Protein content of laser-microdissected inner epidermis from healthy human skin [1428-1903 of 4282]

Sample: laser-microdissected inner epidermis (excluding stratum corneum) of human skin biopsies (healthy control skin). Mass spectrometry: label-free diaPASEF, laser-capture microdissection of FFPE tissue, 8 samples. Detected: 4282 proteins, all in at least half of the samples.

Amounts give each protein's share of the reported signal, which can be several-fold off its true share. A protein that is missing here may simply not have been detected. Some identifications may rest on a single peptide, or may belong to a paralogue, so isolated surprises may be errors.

* HSD17B12 [Q53GQ0]; 94 ppm
* TARDBP [Q13148]; 94 ppm
* PFDN1 [O60925]; 94 ppm
* MINK1 [Q8N4C8]; 94 ppm
* RIN1 [Q13671]; 94 ppm
* B2M [P61769]; 94 ppm
* AHCYL1 [O43865]; 94 ppm
* LNPEP [Q9UIQ6]; 94 ppm
* GART [P22102]; 94 ppm
* ARCN1 [P48444]; 93 ppm
* TRIM25 [Q14258]; 93 ppm
* VPS26B [Q4G0F5]; 93 ppm
* PAXX [Q9BUH6]; 93 ppm
* MBOAT7 [Q96N66]; 93 ppm
* CCDC6 [Q16204]; 93 ppm
* UBTF [P17480]; 93 ppm
* CDK1 [P06493]; 92 ppm
* AGO1 [Q9UL18]; 92 ppm
* AP1S1 [P61966]; 92 ppm
* CLUH [O75153]; 92 ppm
* SRSF5 [Q13243]; 92 ppm
* SLIRP [Q9GZT3]; 92 ppm
* DUSP23 [Q9BVJ7]; 92 ppm
* EXOC2 [Q96KP1]; 92 ppm
* ATAD3A [Q9NVI7]; 92 ppm
* TP63 [Q9H3D4]; 92 ppm
* TOMM40 [O96008]; 92 ppm
* FAHD1 [Q6P587]; 92 ppm
* DUSP14 [O95147]; 91 ppm
* MAP4K4 [O95819]; 91 ppm
* CC2D1B [Q5T0F9]; 91 ppm, found in 6 of 8
* AK1 [P00568]; 91 ppm
* GMFB [P60983]; 91 ppm
* NUP98 [P52948]; 91 ppm
* ECM1 [Q16610]; 91 ppm
* GMPPB [Q9Y5P6]; 91 ppm
* YBX1 [P67809]; 91 ppm
* ANKZF1 [Q9H8Y5]; 91 ppm, found in 7 of 8
* CRKL [P46109]; 91 ppm
* KRT31 [Q15323]; 91 ppm, found in 7 of 8
* TARS1 [P26639]; 91 ppm
* CPSF6 [Q16630]; 91 ppm
* RAD50 [Q92878]; 91 ppm
* CXADR [P78310]; 91 ppm
* SF3B6 [Q9Y3B4]; 91 ppm, found in 7 of 8
* OGA [O60502]; 91 ppm, found in 7 of 8
* VPS37C [A5D8V6]; 90 ppm
* SRP9 [P49458]; 90 ppm
* SLAIN2 [Q9P270]; 90 ppm
* LAMTOR3 [Q9UHA4]; 90 ppm, found in 7 of 8
* RTN3 [O95197]; 90 ppm
* PLD3 [Q8IV08]; 90 ppm, found in 7 of 8
* EFHD2 [Q96C19]; 90 ppm
* PTK6 [Q13882]; 90 ppm
* STXBP5 [Q5T5C0]; 90 ppm
* VAC14 [Q08AM6]; 90 ppm
* VDAC3 [Q9Y277]; 90 ppm
* IST1 [P53990]; 90 ppm
* VPS25 [Q9BRG1]; 90 ppm
* FABP7 [O15540]; 90 ppm, found in 6 of 8
* EXOC4 [Q96A65]; 90 ppm
* PLAA [Q9Y263]; 90 ppm
* RRBP1 [Q9P2E9]; 90 ppm
* SYNGR2 [O43760]; 90 ppm
* ANXA3 [P12429]; 90 ppm
* CKAP5 [Q14008]; 90 ppm
* MRPL12 [P52815]; 90 ppm
* SRRT [Q9BXP5]; 90 ppm
* STAT1 [P42224]; 90 ppm
* MVD [P53602]; 89 ppm
* PITPNA [Q00169]; 89 ppm
* C3 [P01024]; 89 ppm
* GM2A [P17900]; 89 ppm
* FAN1 [Q9Y2M0]; 89 ppm, found in 6 of 8
* STRAP [Q9Y3F4]; 89 ppm
* ARHGEF7 [Q14155]; 89 ppm
* RBX1 [P62877]; 89 ppm
* CALD1 [Q05682]; 89 ppm
* TYMP [P19971]; 89 ppm
* HSPH1 [Q92598]; 89 ppm
* DDX21 [Q9NR30]; 89 ppm
* PRDX4 [Q13162]; 89 ppm
* SPCS3 [P61009]; 89 ppm
* LONP1 [P36776]; 88 ppm
* HRNR [Q86YZ3]; 88 ppm, found in 6 of 8
* NDUFA4 [O00483]; 88 ppm
* LCP1 [P13796]; 88 ppm
* FXYD3 [Q14802]; 88 ppm
* COPS4 [Q9BT78]; 88 ppm
* SMU1 [Q2TAY7]; 88 ppm
* ITPA [Q9BY32]; 88 ppm
* GGH [Q92820]; 88 ppm
* MRTO4 [Q9UKD2]; 88 ppm
* RECQL [P46063]; 88 ppm
* GOLGA2 [Q08379]; 88 ppm
* SRSF10 [O75494]; 88 ppm
* GOLGA1 [Q92805]; 88 ppm
* SPINT1 [O43278]; 87 ppm
* FGA [P02671]; 87 ppm, found in 7 of 8
* PNP [P00491]; 87 ppm
* AP1M1 [Q9BXS5]; 87 ppm
* SARG [Q9BW04]; 87 ppm
* POLR1D [P0DPB6]; 87 ppm, found in 6 of 8
* OGN [P20774]; 87 ppm, found in 6 of 8
* ANKRD35 [Q8N283]; 87 ppm
* MAPRE2 [Q15555]; 87 ppm
* NCLN [Q969V3]; 87 ppm
* XPO7 [Q9UIA9]; 87 ppm
* SLC27A4 [Q6P1M0]; 87 ppm
* TIMM44 [O43615]; 87 ppm
* IPO4 [Q8TEX9]; 87 ppm
* SUPT16H [Q9Y5B9]; 87 ppm
* HCFC1 [P51610]; 87 ppm
* PLGRKT [Q9HBL7]; 87 ppm, found in 7 of 8
* PTER [Q96BW5]; 86 ppm
* FGB [P02675]; 86 ppm, found in 7 of 8
* UGDH [O60701]; 86 ppm
* FKBP1A [P62942]; 86 ppm
* DDI2 [Q5TDH0]; 86 ppm
* DDX18 [Q9NVP1]; 86 ppm
* EIF4E [P06730]; 86 ppm
* VASP [P50552]; 86 ppm
* ADAR [P55265]; 86 ppm
* GNL3 [Q9BVP2]; 86 ppm
* SERPINB1 [P30740]; 86 ppm
* PABPC4 [Q13310]; 86 ppm
* CAVIN3 [Q969G5]; 86 ppm, found in 7 of 8
* IGBP1 [P78318]; 86 ppm
* SNX6 [Q9UNH7]; 86 ppm
* TMEM11 [P17152]; 86 ppm
* MCCC1 [Q96RQ3]; 86 ppm
* TPP2 [P29144]; 86 ppm
* ENSA [O43768]; 85 ppm
* SRSF6 [Q13247]; 85 ppm
* COPS5 [Q92905]; 85 ppm
* CD2AP [Q9Y5K6]; 85 ppm
* QDPR [P09417]; 85 ppm
* DNAJB2 [P25686]; 85 ppm
* CSNK2A1 [P68400]; 85 ppm
* CISD1 [Q9NZ45]; 85 ppm
* MCM7 [P33993]; 85 ppm
* CNTN1 [Q12860]; 85 ppm, found in 7 of 8
* SMC1A [Q14683]; 85 ppm
* APCS [P02743]; 85 ppm
* PAPSS1 [O43252]; 85 ppm
* ECHDC3 [Q96DC8]; 85 ppm, found in 7 of 8
* HIP1R [O75146]; 85 ppm
* COL16A1 [Q07092]; 84 ppm, found in 6 of 8
* KLC3 [Q6P597]; 84 ppm
* GSDMC [Q9BYG8]; 84 ppm
* GMPR2 [Q9P2T1]; 84 ppm
* ITGA3 [P26006]; 84 ppm
* IMPA1 [P29218]; 84 ppm
* TOMM20 [Q15388]; 84 ppm
* UBXN6 [Q9BZV1]; 84 ppm
* RHOG [P84095]; 84 ppm
* POR [P16435]; 84 ppm
* IMUP [Q9GZP8]; 84 ppm
* U2SURP [O15042]; 84 ppm
* UMPS [P11172]; 84 ppm
* HDHD3 [Q9BSH5]; 84 ppm
* ANKFY1 [Q9P2R3]; 84 ppm
* CLNS1A [P54105]; 84 ppm, found in 7 of 8
* DNAJB11 [Q9UBS4]; 84 ppm
* SMARCD2 [Q92925]; 84 ppm
* CYB5B [O43169]; 84 ppm
* NAPG [Q99747]; 84 ppm
* GNPDA1 [P46926]; 84 ppm
* PTK7 [Q13308]; 84 ppm
* H6PD [O95479]; 84 ppm
* COPG2 [Q9UBF2]; 83 ppm
* CASP1 [P29466]; 83 ppm
* NDUFA2 [O43678]; 83 ppm
* NDUFB6 [O95139]; 83 ppm, found in 7 of 8
* NUDT19 [A8MXV4]; 83 ppm
* CNN2 [Q99439]; 83 ppm
* CRK [P46108]; 83 ppm
* PACSIN2 [Q9UNF0]; 83 ppm
* ACOT2 [P49753]; 83 ppm
* AACS [Q86V21]; 83 ppm
* FERMT1 [Q9BQL6]; 83 ppm
* AIFM1 [O95831]; 83 ppm
* TRAP1 [Q12931]; 83 ppm
* MYBBP1A [Q9BQG0]; 83 ppm
* PRKRA [O75569]; 82 ppm
* ABCF1 [Q8NE71]; 82 ppm
* ABCD3 [P28288]; 82 ppm
* TMX4 [Q9H1E5]; 82 ppm, found in 7 of 8
* TOMM70 [O94826]; 82 ppm
* SPAG9 [O60271]; 82 ppm
* ZYX [Q15942]; 82 ppm
* QKI [Q96PU8]; 82 ppm
* PAIP1 [Q9H074]; 82 ppm
* FLII [Q13045]; 82 ppm
* COPS3 [Q9UNS2]; 82 ppm
* OPTN [Q96CV9]; 82 ppm
* PTPN23 [Q9H3S7]; 82 ppm
* PRPS2 [P11908]; 82 ppm
* EIF2B4 [Q9UI10]; 82 ppm
* SMAP1 [Q8IYB5]; 82 ppm
* PFKM [P08237]; 82 ppm
* LMO7 [Q8WWI1]; 81 ppm
* RUFY1 [Q96T51]; 81 ppm
* SUSD2 [Q9UGT4]; 81 ppm
* SUN1 [O94901]; 81 ppm
* SCO1 [O75880]; 81 ppm
* UGGT1 [Q9NYU2]; 81 ppm
* SPCS2 [Q15005]; 81 ppm
* JMJD6 [Q6NYC1]; 81 ppm, found in 7 of 8
* COPS6 [Q7L5N1]; 81 ppm
* TUBA1B [P68363]; 81 ppm, found in 6 of 8
* NRM [Q8IXM6]; 81 ppm
* TRIP6 [Q15654]; 81 ppm
* RANBP1 [P43487]; 81 ppm, found in 6 of 8
* PPCS [Q9HAB8]; 81 ppm
* CBR4 [Q8N4T8]; 81 ppm
* PSMD10 [O75832]; 81 ppm
* TMEM205 [Q6UW68]; 81 ppm
* DNAJA1 [P31689]; 81 ppm
* GPX1 [P07203]; 80 ppm
* SKIC2 [Q15477]; 80 ppm
* STT3B [Q8TCJ2]; 80 ppm
* MRI1 [Q9BV20]; 80 ppm
* UBQLN1 [Q9UMX0]; 80 ppm
* PLBD2 [Q8NHP8]; 80 ppm
* SMC3 [Q9UQE7]; 80 ppm
* DLG1 [Q12959]; 80 ppm
* PAFAH1B2 [P68402]; 80 ppm, found in 7 of 8
* FAM83C [Q9BQN1]; 80 ppm
* ZNF292 [O60281]; 80 ppm, found in 6 of 8
* RPL36AL [Q969Q0]; 80 ppm, found in 6 of 8
* EIF5B [O60841]; 80 ppm
* NAA50 [Q9GZZ1]; 80 ppm
* NDUFB3 [O43676]; 80 ppm, found in 7 of 8
* FHL2 [Q14192]; 80 ppm
* WDR36 [Q8NI36]; 79 ppm
* NFKB1 [P19838]; 79 ppm
* EXOC6B [Q9Y2D4]; 79 ppm
* TOR1AIP1 [Q5JTV8]; 79 ppm
* CNN3 [Q15417]; 79 ppm
* ECPAS [Q5VYK3]; 79 ppm
* NHP2 [Q9NX24]; 79 ppm
* MAGT1 [Q9H0U3]; 79 ppm
* IPO7 [O95373]; 79 ppm
* DENR [O43583]; 79 ppm
* FN3KRP [Q9HA64]; 79 ppm
* SRP68 [Q9UHB9]; 78 ppm
* RDH12 [Q96NR8]; 78 ppm
* GPATCH8 [Q9UKJ3]; 78 ppm
* CDC5L [Q99459]; 78 ppm
* SSH3 [Q8TE77]; 78 ppm
* HMGCS1 [Q01581]; 78 ppm
* PCK2 [Q16822]; 78 ppm
* SRSF11 [Q05519]; 78 ppm, found in 7 of 8
* SCCPDH [Q8NBX0]; 78 ppm
* TMA7 [Q9Y2S6]; 78 ppm, found in 7 of 8
* CLDN1 [O95832]; 78 ppm, found in 6 of 8
* PURA [Q00577]; 78 ppm
* HPX [P02790]; 78 ppm
* YKT6 [O15498]; 78 ppm
* CAV1 [Q03135]; 78 ppm
* UBR4 [Q5T4S7]; 78 ppm
* ACIN1 [Q9UKV3]; 78 ppm
* AHSA1 [O95433]; 78 ppm
* PML [P29590]; 78 ppm
* PLD1 [Q13393]; 78 ppm
* MTREX [P42285]; 78 ppm
* TFAP2A [P05549]; 78 ppm
* ARFGAP2 [Q8N6H7]; 78 ppm
* STIM1 [Q13586]; 77 ppm
* TRA2A [Q13595]; 77 ppm
* RRS1 [Q15050]; 77 ppm, found in 7 of 8
* SEPTIN4 [O43236]; 77 ppm
* FEN1 [P39748]; 77 ppm
* TSNAX [Q99598]; 77 ppm
* CBX3 [Q13185]; 77 ppm
* RPL36A [P83881]; 77 ppm
* GSDMA [Q96QA5]; 77 ppm
* LUC7L2 [Q9Y383]; 77 ppm
* OCIAD1 [Q9NX40]; 77 ppm
* NUP88 [Q99567]; 77 ppm
* CARHSP1 [Q9Y2V2]; 77 ppm
* PRPF6 [O94906]; 77 ppm
* ATP6V1D [Q9Y5K8]; 77 ppm
* NDUFS7 [O75251]; 77 ppm
* CYP4F22 [Q6NT55]; 77 ppm
* ERMP1 [Q7Z2K6]; 77 ppm
* HIGD1A [Q9Y241]; 76 ppm, found in 6 of 8
* MEMO1 [Q9Y316]; 76 ppm
* NUP205 [Q92621]; 76 ppm
* RAE1 [P78406]; 76 ppm
* DNAJC8 [O75937]; 76 ppm
* LRRFIP1 [Q32MZ4]; 76 ppm
* SEC23IP [Q9Y6Y8]; 76 ppm
* EXOC7 [Q9UPT5]; 76 ppm
* DDX23 [Q9BUQ8]; 76 ppm
* FAF2 [Q96CS3]; 76 ppm
* RDH13 [Q8NBN7]; 76 ppm
* PFDN5 [Q99471]; 76 ppm
* ERP44 [Q9BS26]; 76 ppm
* EIF2B3 [Q9NR50]; 76 ppm
* OAS3 [Q9Y6K5]; 76 ppm
* UBLCP1 [Q8WVY7]; 76 ppm, found in 7 of 8
* DYNC1LI2 [O43237]; 76 ppm
* DDX27 [Q96GQ7]; 76 ppm
* DIAPH1 [O60610]; 76 ppm
* SRPK1 [Q96SB4]; 76 ppm
* CIAPIN1 [Q6FI81]; 76 ppm
* GPD1L [Q8N335]; 76 ppm
* EXOC8 [Q8IYI6]; 76 ppm
* EXOC3 [O60645]; 76 ppm
* ANXA6 [P08133]; 75 ppm
* NIT1 [Q86X76]; 75 ppm, found in 7 of 8
* CPQ [Q9Y646]; 75 ppm
* MCCC2 [Q9HCC0]; 75 ppm
* PRKAA1 [Q13131]; 75 ppm
* PDLIM5 [Q96HC4]; 75 ppm
* SNTB2 [Q13425]; 75 ppm
* LRRC59 [Q96AG4]; 75 ppm
* EXOC1 [Q9NV70]; 75 ppm
* PYGM [P11217]; 75 ppm, found in 6 of 8
* GGCT [O75223]; 75 ppm
* WDR18 [Q9BV38]; 75 ppm
* RABL6 [Q3YEC7]; 75 ppm
* KPNA1 [P52294]; 75 ppm
* KIF13B [Q9NQT8]; 75 ppm
* EPS15L1 [Q9UBC2]; 75 ppm
* TUBG1 [P23258]; 74 ppm
* SPNS1 [Q9H2V7]; 74 ppm, found in 7 of 8
* MYO6 [Q9UM54]; 74 ppm
* ZC3HAV1 [Q7Z2W4]; 74 ppm
* TPD52 [P55327]; 74 ppm
* POLR2B [P30876]; 74 ppm
* PPT1 [P50897]; 74 ppm, found in 6 of 8
* PLXNB2 [O15031]; 74 ppm
* NDUFB5 [O43674]; 74 ppm, found in 7 of 8
* CUL3 [Q13618]; 74 ppm
* ARHGEF12 [Q9NZN5]; 74 ppm
* SWAP70 [Q9UH65]; 74 ppm
* LARP1 [Q6PKG0]; 74 ppm
* EXOSC6 [Q5RKV6]; 74 ppm
* PEA15 [Q15121]; 74 ppm
* VAMP3 [Q15836]; 74 ppm, found in 7 of 8
* SAMM50 [Q9Y512]; 74 ppm
* HDHD5 [Q9BXW7]; 74 ppm
* SNRPC [P09234]; 74 ppm
* SF3A3 [Q12874]; 74 ppm
* ASPH [Q12797]; 73 ppm
* SLK [Q9H2G2]; 73 ppm
* RAD23A [P54725]; 73 ppm
* CDIPT [O14735]; 73 ppm
* FBN1 [P35555]; 73 ppm
* USP9X [Q93008]; 73 ppm
* SLC25A11 [Q02978]; 73 ppm
* ACP3 [P15309]; 73 ppm
* GOLGA4 [Q13439]; 73 ppm
* PYM1 [Q9BRP8]; 73 ppm
* TCEA1 [P23193]; 73 ppm, found in 6 of 8
* MYCBP2 [O75592]; 73 ppm
* DPM1 [O60762]; 73 ppm
* NHSL3 [Q9P206]; 73 ppm
* BTF3 [P20290]; 73 ppm
* SAR1B [Q9Y6B6]; 73 ppm
* TOP2B [Q02880]; 73 ppm
* TMX3 [Q96JJ7]; 73 ppm
* TUBA3C [P0DPH7]; 72 ppm, found in 5 of 8
* GCAT [O75600]; 72 ppm, found in 4 of 8
* CSTF2 [P33240]; 72 ppm
* NME3 [Q13232]; 72 ppm, found in 7 of 8
* EPM2AIP1 [Q7L775]; 72 ppm, found in 7 of 8
* KRR1 [Q13601]; 72 ppm
* POLR2E [P19388]; 72 ppm
* ATOX1 [O00244]; 72 ppm, found in 7 of 8
* ATXN2L [Q8WWM7]; 72 ppm
* AKR1B1 [P15121]; 72 ppm
* SCAMP1 [O15126]; 72 ppm
* TCERG1 [O14776]; 72 ppm
* OPLAH [O14841]; 72 ppm
* ERLIN2 [O94905]; 72 ppm
* MCM2 [P49736]; 72 ppm
* TBL1XR1 [Q9BZK7]; 72 ppm
* RBM4 [Q9BWF3]; 72 ppm
* NUP160 [Q12769]; 72 ppm
* MRRF [Q96E11]; 71 ppm
* RALB [P11234]; 71 ppm
* NTPCR [Q9BSD7]; 71 ppm
* PRPF3 [O43395]; 71 ppm
* PPID [Q08752]; 71 ppm
* RAB27B [O00194]; 71 ppm
* ARL6IP5 [O75915]; 71 ppm
* CMAS [Q8NFW8]; 71 ppm
* ARHGEF1 [Q92888]; 71 ppm
* NUP107 [P57740]; 71 ppm
* ESRP2 [Q9H6T0]; 71 ppm
* CYBRD1 [Q53TN4]; 71 ppm, found in 6 of 8
* ACLY [P53396]; 71 ppm
* DRG2 [P55039]; 71 ppm
* REXO2 [Q9Y3B8]; 71 ppm
* NUP214 [P35658]; 71 ppm
* PTPN11 [Q06124]; 71 ppm
* GSTT2 [P0CG29]; 71 ppm, found in 6 of 8
* RDX [P35241]; 71 ppm
* ALDH16A1 [Q8IZ83]; 71 ppm
* ZC3H15 [Q8WU90]; 71 ppm
* TPPP [O94811]; 70 ppm
* BICD2 [Q8TD16]; 70 ppm
* STMN1 [P16949]; 70 ppm
* PPP1R14C [Q8TAE6]; 70 ppm
* PGAM5 [Q96HS1]; 70 ppm, found in 7 of 8
* FIP1L1 [Q6UN15]; 70 ppm
* ALOXE3 [Q9BYJ1]; 70 ppm
* COL4A5 [P29400]; 70 ppm
* ELOC [Q15369]; 70 ppm
* MCU [Q8NE86]; 70 ppm
* CYRIB [Q9NUQ9]; 70 ppm
* FAM120A [Q9NZB2]; 70 ppm
* CDH13 [P55290]; 69 ppm
* MCM6 [Q14566]; 69 ppm
* DNAJC16 [Q9Y2G8]; 69 ppm, found in 6 of 8
* SDCBP2 [Q9H190]; 69 ppm
* NDUFA8 [P51970]; 69 ppm
* ITIH2 [P19823]; 69 ppm, found in 6 of 8
* TMEM126A [Q9H061]; 69 ppm
* AFDN [P55196]; 69 ppm
* HAGH [Q16775]; 69 ppm
* TBCC [Q15814]; 69 ppm
* SKIC3 [Q6PGP7]; 69 ppm
* ARPC1B [O15143]; 69 ppm
* AKR1C2 [P52895]; 69 ppm
* DDX19A [Q9NUU7]; 69 ppm
* SEC22B [O75396]; 69 ppm
* PPIH [O43447]; 69 ppm
* RETREG3 [Q86VR2]; 69 ppm, found in 7 of 8
* CUL2 [Q13617]; 69 ppm
* PLCB3 [Q01970]; 69 ppm
* TRIR [Q9BQ61]; 69 ppm
* UCHL5 [Q9Y5K5]; 68 ppm
* TBC1D4 [O60343]; 68 ppm
* SF3A2 [Q15428]; 68 ppm
* COPZ1 [P61923]; 68 ppm, found in 7 of 8
* BNIPL [Q7Z465]; 68 ppm
* PCBD1 [P61457]; 68 ppm
* AQR [O60306]; 68 ppm
* QTRT1 [Q9BXR0]; 68 ppm, found in 7 of 8
* AKT1S1 [Q96B36]; 68 ppm
* XPNPEP1 [Q9NQW7]; 68 ppm
* GCA [P28676]; 67 ppm, found in 7 of 8
* PCNA [P12004]; 67 ppm
* GEMIN5 [Q8TEQ6]; 67 ppm, found in 7 of 8
* SPINK5 [Q9NQ38]; 67 ppm
* CARS1 [P49589]; 67 ppm
* CC2D1A [Q6P1N0]; 67 ppm
* TAP2 [Q03519]; 67 ppm
* CDK11B [P21127]; 67 ppm
* SART1 [O43290]; 67 ppm
* F11R [Q9Y624]; 67 ppm
* VTN [P04004]; 67 ppm, found in 7 of 8
* IPO5 [O00410]; 67 ppm
* PLEKHA1 [Q9HB21]; 67 ppm
* SNW1 [Q13573]; 67 ppm
* GAPVD1 [Q14C86]; 67 ppm
* MCM3 [P25205]; 67 ppm
* GOLGB1 [Q14789]; 67 ppm
* CCDC47 [Q96A33]; 67 ppm
* WDR43 [Q15061]; 67 ppm
* ISOC2 [Q96AB3]; 67 ppm, found in 6 of 8
* SMARCA5 [O60264]; 67 ppm
* SLC25A20 [O43772]; 67 ppm
* PRCP [P42785]; 67 ppm
* EXOC5 [O00471]; 67 ppm
* STRN [O43815]; 67 ppm
* FAT2 [Q9NYQ8]; 67 ppm
* TOMM22 [Q9NS69]; 67 ppm
* TFRC [P02786]; 67 ppm, found in 7 of 8
* FGG [P02679]; 67 ppm
* LSM2 [Q9Y333]; 67 ppm